**Arabidopsis thaliana At2g23930 (Probable small nuclear ribonucleoprotein G)**

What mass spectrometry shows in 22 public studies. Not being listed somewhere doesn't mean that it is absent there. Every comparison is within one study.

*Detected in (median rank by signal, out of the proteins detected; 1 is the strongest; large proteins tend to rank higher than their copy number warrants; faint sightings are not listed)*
cultured cells: rank 500 of 3500 (3 studies, 350 to 1500)
root: rank 1200 of 6600 (3 studies, 880 to 1400)
cell suspension culture: rank 1400 of 4800 (1 study)
seedling: rank 1600 of 4300 (7 studies, 680 to 3000)
shoot: rank 1800 of 5300 (2 studies, 1700 to 1900)
leaf: rank 1800 of 3100 (1 study)
whole plant: rank 2400 of 4900 (3 studies, 1600 to 2400)
seed: rank 3500 of 7800 (1 study)

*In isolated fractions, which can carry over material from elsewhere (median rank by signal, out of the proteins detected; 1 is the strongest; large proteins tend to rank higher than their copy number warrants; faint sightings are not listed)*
cell suspension culture, soluble fraction: rank 580 of 6000 (1 study)
leaf, thylakoid membranes: rank 400 of 2000 (1 study)

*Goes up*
phosphate vs phosphate-starved [Arabidopsis thaliana suspension cell cultures]: 1.7× (n=4)
phosphite vs phosphate-starved [Arabidopsis thaliana suspension cell cultures]: 1.7× (n=4)

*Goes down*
carbon starvation vs control with carbon [Arabidopsis thaliana Col-0 plants]: 2.8× (n=4)
carbon starvation vs control with carbon, in atg5 knockout [Arabidopsis thaliana plants]: 3× (n=4)
carbon starvation vs control with carbon, in atg7 knockout [Arabidopsis thaliana plants]: 3.2× (n=4)
carbon starvation vs control with carbon, in atg8 nine-gene mutant [Arabidopsis thaliana plants]: 3.7× (n=4)

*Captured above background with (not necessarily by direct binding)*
SPL-GFP anti-GFP pull-down vs input [anti-GFP pull-downs from nuclear extracts of induced inflorescences of Arabidopsis thaliana pSPL:SPL-GFP pAP1:AP1-GR ap1 cal plants at 9 days after induction vs nuclear extracts of induced inflorescences of Arabidopsis thaliana pSPL:SPL-GFP pAP1:AP1-GR ap1 cal plants at 9 days after induction]: 40× (n=4)
ACINUS-VENUS-TurboID pull-down vs YFP-TurboID control pull-down [anti-GFP pull-downs from nucleus-enriched extracts of 10-day-old Arabidopsis thaliana seedlings]: quantified only in ACINUS bait (n=3)